**Arabidopsis thaliana shoot metabolites 12 hours versus 2 minutes after a shift from high CO2 to ambient air**

Arabidopsis thaliana Col plants were grown for two weeks in 0.2% CO2, then moved to ambient air, and their shoots were analysed by GC-TOF mass spectrometry. Lower CO2 increases the oxygenation reaction of Rubisco, which feeds the photorespiratory pathway running through glycolate, glycine, serine and glycerate. The line compared here has no genotype given in the metadata.

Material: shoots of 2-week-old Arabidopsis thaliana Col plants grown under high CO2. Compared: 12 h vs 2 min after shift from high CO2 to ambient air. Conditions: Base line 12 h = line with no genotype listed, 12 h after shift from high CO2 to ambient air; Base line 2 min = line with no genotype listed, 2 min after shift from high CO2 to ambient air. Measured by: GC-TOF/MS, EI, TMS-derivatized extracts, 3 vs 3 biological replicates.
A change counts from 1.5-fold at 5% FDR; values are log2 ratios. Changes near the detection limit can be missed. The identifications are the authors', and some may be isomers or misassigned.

Of 78 compounds tested, 3 were higher and 2 lower in “Base line 12 h” than in “Base line 2 min”.

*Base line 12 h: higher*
Glycine: +3.3, q=0.02; Glyceric acid: +2.2, q=0.004; alpha-Tocopherol: +1.4, q=0.04.

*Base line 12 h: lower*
Aspartic acid: -0.9, q=0.04; Alanine: -0.9, q=0.04.

Glycine and glyceric acid, both photorespiratory intermediates, show the largest increases, consistent with a rise in photorespiratory flux in ambient air. The two sampling points differ in time of day, so diurnal changes may contribute alongside the CO2 shift.